# Cavia porcellus Mapre2, microtubule-associated protein RP/EB family member 2 isoform X1 [XP_003474133.1]

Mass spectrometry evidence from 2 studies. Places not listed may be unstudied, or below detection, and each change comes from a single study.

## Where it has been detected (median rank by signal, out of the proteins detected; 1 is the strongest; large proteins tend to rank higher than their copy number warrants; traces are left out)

* retina: rank 700 of 6600 (1 study)
* sclera: rank 1200 of 6100 (1 study)
* choroid: rank 2700 of 6700 (1 study)

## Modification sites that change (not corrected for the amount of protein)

* S199 phosphorylation (XP_003474133.1): left ventricle free wall of guinea pig hearts; aortic constriction plus isoproterenol heart failure vs sham control: 1.4x lower (n=4)
* S227 phosphorylation (XP_003474133.1): left ventricle free wall of guinea pig hearts; aortic constriction plus isoproterenol heart failure vs sham control: 2.5x higher (n=4)
* S227 phosphorylation (XP_003474133.1): left ventricle free wall of guinea pig hearts; SB p38 inhibitor treatment vs no inhibitor, both in aortic constriction plus isoproterenol heart failure: 2.5x lower (n=4)
* T201 phosphorylation (XP_003474133.1): left ventricle free wall of guinea pig hearts; aortic constriction plus isoproterenol heart failure vs sham control: 1.4x lower (n=4)